## CGNL1 – Cingulin like 1 in Equus caballus

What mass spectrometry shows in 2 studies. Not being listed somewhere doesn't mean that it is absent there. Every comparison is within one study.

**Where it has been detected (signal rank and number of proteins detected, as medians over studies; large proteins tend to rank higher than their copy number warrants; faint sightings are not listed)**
• articular cartilage | rank 2000 of 3000 (1 study)
• superficial digital flexor tendon | rank 2500 of 4600 (1 study)
• deep digital flexor tendon | rank 2500 of 3900 (1 study)